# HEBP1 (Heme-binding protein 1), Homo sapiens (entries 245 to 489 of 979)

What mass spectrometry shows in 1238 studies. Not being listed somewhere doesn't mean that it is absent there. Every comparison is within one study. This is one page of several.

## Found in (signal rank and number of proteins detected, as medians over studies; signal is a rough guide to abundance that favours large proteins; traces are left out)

* spleen; #1100 of 3200 (1 study)
* SK-OV-3 cells; #1200 of 3900 (5 studies, 560 to 1500)
* olfactory bulb; #1000 of 3000 (2 studies, 770 to 1300)
* podocytes; #930 of 2400 (1 study)
* RCC4 cells; #1500 of 6300 (1 study)
* blood neutrophils; #1100 of 3500 (10 studies, middle half 950 to 1400)
* kidney tubules; #1300 of 5000 (1 study)
* iPSC-derived midbrain dopaminergic neurons; #1600 of 6800 (2 studies, 1000 to 2100)
* skin fibroblasts; #1200 of 4100 (9 studies, middle half 730 to 1400)
* breast tumor; #1200 of 4100 (7 studies, 670 to 1400)
* HFFF-TERT fibroblasts (Homo sapiens with Vaccinia virus); #1600 of 6900 (2 studies, 1500 to 1700)
* Huh7 cells (Homo sapiens with SARS coronavirus); #1500 of 6500 (1 study)
* BT40 cells; #1300 of 4600 (1 study)
* HGEK-16 gingival keratinocytes; #1100 of 3100 (1 study)
* astrocytes (Homo sapiens with Human immunodeficiency virus 1 with Severe acute respiratory syndrome coronavirus 2); #1400 of 5600 (1 study)
* dorsolateral prefrontal cortex; #1000 of 2800 (1 study)
* U2OS cells; #1400 of 5000 (19 studies, middle half 1100 to 2000)
* valve interstitial cells; #1700 of 7600 (1 study)
* induced hepatocytes; #1500 of 5900 (1 study)
* right atrium; #1400 of 5200 (2 studies)
* skin organoid epidermis; #1600 of 7100 (1 study)
* brain microvascular endothelial cells; #1400 of 4900 (5 studies, 850 to 1700)
* ovarian tumor; #1700 of 7300 (3 studies, 1300 to 1800)
* epidermis; #1000 of 2600 (1 study)
* ABC-1 cells; #1100 of 3300 (1 study)
* HMEC-1 cells; #1100 of 3300 (1 study)
* myocardium; #1000 of 2800 (1 study)
* OE19 cells; #1100 of 3200 (1 study)
* granulosa cells; #1200 of 4000 (4 studies, 880 to 1700)
* dental pulp; #580 of 870 (1 study)
* HMC3 cells; #1800 of 8100 (2 studies, 1600 to 2000)
* semen; #840 of 1800 (1 study)
* pancreatic islets; #1400 of 4700 (3 studies, 700 to 1700)
* BEAS-2B cells; #1400 of 5100 (2 studies, 1300 to 1600)
* HepG2 cells; #1500 of 6000 (20 studies, middle half 1300 to 2300)
* astrocytes (Homo sapiens with Severe acute respiratory syndrome coronavirus 2); #1500 of 5600 (1 study)
* visceral adipose tissue; #950 of 2300 (3 studies, 660 to 1200)
* umbilical vein endothelial cells; #1500 of 5600 (4 studies, 1400 to 1900)
* monocytes; #1100 of 2900 (4 studies, 560 to 1800)
* drain fluid; #770 of 1500 (1 study)
* premotor cortex; #1200 of 3700 (1 study)
* A-498 cells; #1500 of 5300 (2 studies, 1400 to 1500)
* PL-21 cells; #1500 of 5700 (1 study)
* HFFF2 cells (Homo sapiens with Human betaherpesvirus 5); #1700 of 6800 (1 study)
* SK-MEL-239 cells; #1400 of 4700 (1 study)
* SCaBER cells; #1500 of 5400 (1 study)
* lung alveoli; #840 of 1700 (1 study)
* bronchial epithelial cells; #1400 of 4600 (2 studies, 480 to 2300)
* HFFF2 cells; #1700 of 6700 (1 study)
* cerebral organoids; #1600 of 6100 (7 studies, 910 to 2400)
* H441 cells; #1800 of 7600 (3 studies, 1800 to 2300)
* LNCaP cells; #1500 of 5000 (8 studies, middle half 1300 to 2100)
* Caki-1 cells; #1100 of 2800 (2 studies)
* gingival crevicular fluid (Homo sapiens with microbial community); #1000 of 2500 (1 study)
* pancreatic neuroendocrine neoplasm; #1700 of 7000 (1 study)
* glioblastoma cells; #1500 of 5000 (6 studies, 880 to 3500)
* colon; #1400 of 4400 (6 studies, 1200 to 1800)
* breast; #1400 of 4200 (4 studies, 1200 to 1500)
* left atrium; #1500 of 5300 (1 study)
* RPE1 cells; #1400 of 4600 (3 studies, 1300 to 1700)
* macrophages; #1300 of 3600 (2 studies, 530 to 2000)
* SET-2 cells; #1600 of 5900 (1 study)
* rectal cancer; #1300 of 4000 (1 study)
* internal thoracic artery endothelial cells; #1200 of 3000 (1 study)
* cytotrophoblast progenitor cells; #1100 of 2900 (1 study)
* dermal microvascular endothelial cells; #1700 of 6700 (2 studies, 1600 to 1800)
* parietal cortex; #1300 of 3700 (1 study)
* neutrophils; #1200 of 3100 (4 studies, 690 to 1700)
* 293T cells (Homo sapiens with Severe acute respiratory syndrome coronavirus 2); #1800 of 7600 (1 study)
* enteroids; #1700 of 6300 (1 study)
* pheochromocytoma cells; #1300 of 3600 (1 study)
* proximal tubular epithelial cells; #1700 of 6400 (1 study)
* tumor-associated macrophages; #1400 of 4700 (2 studies, 590 to 2300)
* SNU-C5 cells (Homo sapiens with Escherichia coli); #2000 of 9100 (1 study)
* MEG-01 cells; #1800 of 7300 (2 studies, 1300 to 2400)
* liver sinusoidal endothelial cells; #1800 of 6800 (1 study)
* colon cancer cells; #1700 of 6100 (1 study)
* intrahepatic cholangiocarcinoma cell lines; #1100 of 2700 (1 study)
* skull bone marrow; #1400 of 4300 (1 study)
* NCI-H23 cells; #1600 of 5400 (2 studies, 1000 to 2100)
* SNU-C5 cells; #1900 of 8000 (1 study)
* A549 cells (Homo sapiens with Influenza B virus); #1600 of 5300 (1 study)
* Hs 578T cells; #1600 of 5600 (2 studies, 960 to 2300)
* MDA-MB-436 cells; #880 of 1600 (1 study)
* colon submucosa/wall; #1200 of 3000 (1 study)
* MCF-7 cells; #1500 of 4600 (31 studies, middle half 1100 to 1900)
* glioblastoma tumor; #1200 of 3100 (1 study)
* uterine fluid; #1100 of 2400 (1 study)
* aortic smooth muscle cells; #1600 of 5300 (1 study)
* WM239A cells; #1800 of 7200 (1 study)
* iPSC-derived endothelial cells; #1800 of 6700 (1 study)
* Caco-2 cells (Homo sapiens with Severe acute respiratory syndrome coronavirus 2); #1600 of 5100 (4 studies, 1300 to 2300)
* H4 neuroglioma cells; #1300 of 3500 (1 study)
* lymph node perfusate; #840 of 1500 (1 study)
* prefrontal cortex; #890 of 1600 (3 studies, 760 to 1200)
* HFF-1 cells (Homo sapiens with Monkeypox virus); #1200 of 3000 (1 study)
* KYSE-270 cells; #2000 of 8300 (1 study)
* SK-MEL-147 cells; #2000 of 8000 (1 study)
* right ventricle myocardium; #1100 of 2600 (1 study)
* BJ fibroblasts; #1100 of 2500 (1 study)
* CD34+ hematopoietic stem/progenitor cells; #1900 of 7000 (1 study)
* prostate cancer cells; #2000 of 8400 (2 studies, 2000 to 2100)
* HEK293T cells (Homo sapiens with Severe acute respiratory syndrome coronavirus 2); #1600 of 5200 (1 study)
* T-REx-293 cells; #1900 of 7100 (2 studies, 1600 to 2100)
* prostate tumor xenograft; #860 of 1500 (1 study)
* SW480 cells; #1900 of 6900 (7 studies, 1400 to 2700)
* UT-7 cells; #1700 of 5900 (1 study)
* tonsil; #1300 of 3600 (2 studies, 850 to 1800)
* HPAC cells; #1100 of 2400 (3 studies, 920 to 1400)
* Ishikawa cells; #1600 of 5400 (2 studies, 1200 to 2100)
* HCT-15 cells; #1700 of 5900 (2 studies, 1200 to 2200)
* A549 cells; #1800 of 6200 (29 studies, middle half 1500 to 2300)
* colorectal cancer organoids; #1800 of 6200 (3 studies, 1300 to 2100)
* PC-3 cells; #1800 of 6400 (9 studies, middle half 1600 to 2000)
* peripheral blood mononuclear cells; #1800 of 6100 (4 studies, 980 to 2100)
* SK-HEP-1 cells; #1400 of 3600 (1 study)
* hepatic stellate cells; #1800 of 6400 (1 study)
* muscle-tendon tissue; #1200 of 3000 (1 study)
* AML cells; #1800 of 6000 (3 studies, 1100 to 2600)
* infected red blood cells (Plasmodium falciparum with Homo sapiens); #990 of 1900 (1 study)
* HepAD38 cells; #1500 of 4400 (1 study)
* VL-17A cells; #1800 of 6100 (1 study)
* small airway; #1200 of 2600 (1 study)
* temporal cortex; #1600 of 4800 (2 studies, 1500 to 1600)
* pancreatic ductal adenocarcinoma xenograft (Homo sapiens with Mus musculus); #1200 of 2800 (1 study)
* epidermis of skin equivalent; #1400 of 3700 (1 study)
* SUIT-2 cells; #1100 of 2300 (2 studies, 880 to 1300)
* endometrial stromal cells; #820 of 1300 (1 study)
* skin tumor; #1900 of 6500 (1 study)
* right atrial appendage; #1400 of 3900 (1 study)
* HEL cells; #1700 of 5500 (1 study)
* peripheral blood AML blasts; #1700 of 5500 (1 study)
* heart; #1400 of 3500 (4 studies, 850 to 1600)
* imBMEP-A cells; #1400 of 3500 (1 study)
* trophectoderm stem cells; #1300 of 3000 (1 study)
* bladder cancer cell lines; #1600 of 4900 (1 study)
* occipital cortex; #1400 of 3800 (1 study)
* pluripotent stem cells; #1800 of 5600 (1 study)
* left ventricle myocardium; #1200 of 2700 (2 studies, 1000 to 1400)
* SW620 cells; #1900 of 6500 (5 studies, 1600 to 2900)
* lentoid bodies; #2200 of 8700 (1 study)
* amygdala; #980 of 1700 (1 study)
* OECM-1 cells; #1900 of 6700 (1 study)
* OVCAR-8 cells; #1800 of 6000 (3 studies, 1200 to 2600)
* ChiPS4 cells; #1500 of 3900 (1 study)
* colon mucosa; #1400 of 3700 (4 studies, 1300 to 1500)
* lung tumor; #1600 of 4700 (5 studies, 1300 to 2000)
* CD34+ bone marrow cells; #1500 of 4100 (1 study)
* MM.1S cells; #1800 of 5600 (8 studies, middle half 1600 to 2100)
* left atrial appendage; #1100 of 2200 (1 study)
* bone marrow leukemic blasts; #1100 of 2200 (1 study)
* DKFZ-BT40 cells; #1800 of 5600 (1 study)
* AML blasts; #1800 of 5800 (2 studies, 1700 to 2000)
* hippocampal graft (Homo sapiens with Mus musculus); #2100 of 7600 (1 study)
* WPMY-1 cells; #1300 of 3100 (1 study)
* thoracic aorta; #2000 of 6800 (1 study)
* mammary epithelial and breast cancer cell lines; #1600 of 4300 (1 study)
* H226 cells; #1400 of 3100 (1 study)
* endothelial cells; #1600 of 4300 (1 study)
* BT-20 cells; #1900 of 6000 (2 studies, 1400 to 2400)
* Tig120 fibroblasts; #1400 of 3500 (1 study)
* LS174T cells; #1700 of 4700 (2 studies, 1500 to 1900)
* SiHa cells (Homo sapiens with Human papillomavirus type 16); #1500 of 3900 (1 study)
* metastatic pancreatic ductal adenocarcinoma tumor; #2000 of 7000 (1 study)
* astrocytes; #1700 of 4800 (2 studies, 1500 to 1900)
* placental villi; #1400 of 3200 (1 study)
* KMS-34 cells; #1700 of 4700 (1 study)
* vertebra bone marrow; #1800 of 5400 (1 study)
* middle temporal gyrus; #1400 of 3200 (1 study)
* sensorimotor cortex; #1400 of 3200 (1 study)
* esophagus; #1900 of 5800 (3 studies, 1300 to 2800)
* TEX cells; #2000 of 6800 (1 study)
* Merkel cell carcinoma xenograft tumor (Homo sapiens with Mus musculus); #2600 of 11000 (1 study)
* tumor pericytes; #1900 of 5600 (1 study)
* THP-1 macrophages (Homo sapiens with Vaccinia virus); #2100 of 7200 (1 study)
* THP-1 macrophages; #1800 of 5200 (6 studies, 1200 to 2200)
* myoblasts; #1400 of 3400 (1 study)
* HFFF-TERT fibroblasts (Homo sapiens with Human betaherpesvirus 5); #2100 of 7000 (2 studies, 1100 to 3100)
* colorectal tumor; #1600 of 4000 (5 studies, 1400 to 3400)
* MCF7-TR cells; #1400 of 3100 (1 study)
* endometrium; #1600 of 4000 (1 study)
* BT-549 cells; #1900 of 5900 (4 studies, 1300 to 2400)
* NCI-H292 cells; #1100 of 2000 (1 study)
* hematopoietic stem cells; #1500 of 3500 (1 study)
* THP-1 cells; #1900 of 6000 (11 studies, middle half 1700 to 2500)
* renal proximal tubular epithelial cells (Homo sapiens with BK polyomavirus); #2200 of 7500 (1 study)
* SK-N-SH cells (Homo sapiens with Severe acute respiratory syndrome coronavirus 2); #1700 of 4600 (1 study)
* HFF-1 cells (Homo sapiens with Human betaherpesvirus 5); #1800 of 5100 (1 study)
* OKF6/TERT1 cells; #1600 of 4100 (1 study)
* A549 cells (Homo sapiens with Severe acute respiratory syndrome coronavirus 2); #1600 of 4100 (4 studies, 1500 to 2300)
* limbal epithelial stem cells; #1600 of 4100 (1 study)
* adipose-derived stem cells; #1400 of 3100 (1 study)
* renal proximal tubular epithelial cells; #2200 of 7500 (1 study)
* iPSC-derived cardiomyocytes; #1700 of 4600 (8 studies, middle half 1400 to 2200)
* 1321N1 cells; #2700 of 11000 (1 study)
* HEK293 cells; #2000 of 6100 (41 studies, middle half 1400 to 2500)
* DLD-1 cells; #1700 of 4200 (8 studies, middle half 1400 to 1900)
* testis; #1600 of 3900 (2 studies, 920 to 2300)
* SUIT-2.028 cells; #1100 of 1700 (1 study)
* urothelial tumor cells; #1600 of 3700 (1 study)
* WI-38 cells; #1300 of 2500 (1 study)
* RKO cells; #1900 of 5600 (8 studies, middle half 1600 to 2400)
* A549-ACE2 cells (Homo sapiens with Severe acute respiratory syndrome-related coronavirus); #2000 of 5700 (1 study)
* metastatic tumor; #1200 of 2100 (1 study)
* ovarian carcinoma; #1700 of 4400 (1 study)
* foreskin fibroblasts; #1400 of 3000 (3 studies, 1000 to 1400)
* low-grade serous ovarian cancer cells; #1500 of 3400 (1 study)
* tumor; #2100 of 6200 (1 study)
* H4 cells; #1900 of 5100 (1 study)
* GAMG cells; #2200 of 7000 (2 studies, 2100 to 2300)
* SUM159PT cells; #2000 of 5600 (6 studies, 900 to 3500)
* MOLM-13 cells; #2300 of 7600 (2 studies, 2200 to 2400)
* peripheral blood leukemia cells; #2000 of 5600 (3 studies, 1800 to 2000)
* HCT116 cells; #2000 of 5700 (29 studies, middle half 1700 to 2500)
* cultured adipocytes; #2000 of 6000 (1 study)
* colon organoids; #1500 of 3300 (3 studies, 740 to 2100)
* fibroblastic foci; #1400 of 2700 (1 study)
* NCI-H2030 cells; #2100 of 6200 (1 study)
* SKOV3-IP1 cells; #2100 of 6300 (1 study)
* honeycomb cyst airway; #1600 of 3500 (1 study)
* myoblasts (Homo sapiens with Zika virus); #1500 of 3300 (1 study)
* carotid atherosclerotic plaque; #1500 of 3000 (2 studies, 670 to 2300)
* MUTZ-3 cells; #1700 of 4200 (1 study)
* gastric tumor tissue; #1000 of 1500 (1 study)
* Ewing sarcoma xenograft tumors (Homo sapiens with Mus musculus); #2000 of 5600 (1 study)
* alveolar type 2 epithelial cells; #1400 of 2600 (1 study)
* ECRF24 cells; #1500 of 3300 (1 study)
* double-positive cells; #2000 of 5800 (1 study)
* ML-2 cells; #2000 of 5800 (1 study)
* stem cell-derived cerebral organoids; #2000 of 5600 (1 study)
* paraganglioma; #1600 of 3500 (1 study)
* HaCaT cells; #2100 of 5800 (5 studies, 1200 to 3400)
* Huh-7 Lunet cells; #1400 of 2700 (1 study)
* gastric cancer cell lines; #2400 of 7500 (1 study)
* Huh7 cells (Homo sapiens with Dengue virus); #1200 of 1800 (1 study)
* olfactory mucosa; #1600 of 3300 (1 study)
* brain organoids (Homo sapiens with Oropouche virus); #2000 of 5200 (1 study)
* SNU-423 cells; #2200 of 6600 (1 study)
* Huh7 cells (Homo sapiens with Poliovirus); #1200 of 1800 (1 study)
* platelets; #1600 of 3500 (3 studies, 1500 to 1900)
* N/TERT-1 keratinocytes; #2300 of 6900 (1 study)
* cardiac organoids; #2000 of 5200 (2 studies, 1400 to 2600)
* MD55A3 cells; #2400 of 7700 (1 study)
* HEK293T cells; #2100 of 5600 (39 studies, middle half 1600 to 2400)
* neural progenitor cells; #2400 of 7300 (3 studies, 1300 to 3600)